Title: gnas, Guanine nucleotide-binding protein G(s) subunit alpha in Danio rerio [A0A8M1PZ01]

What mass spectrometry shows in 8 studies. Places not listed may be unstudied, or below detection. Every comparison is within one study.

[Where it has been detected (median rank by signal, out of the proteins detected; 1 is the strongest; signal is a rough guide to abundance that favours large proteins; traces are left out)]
- gastrointestinal tract; no. 790 of 1700 (1 study)
- sperm; no. 1600 of 4700 (1 study)
- larva; no. 2000 of 6000 (1 study)
- ventricle; no. 2200 of 5000 (1 study)
- atrium; no. 2400 of 5300 (1 study)
- PAC2 cells; no. 3200 of 6400 (1 study)
- liver; no. 2900 of 5200 (1 study)
- larval trunk; no. 3800 of 5700 (1 study)

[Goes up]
- zebrafish PAC2 embryonic cell line cultured cells; day 28 (late stationary phase) vs day 4 (early exponential phase): 1.9-fold (n=3)

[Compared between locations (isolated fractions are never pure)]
- lens of adult wild-type AB zebrafish; lens nucleus vs lens cortex: 2.7-fold higher (n=3)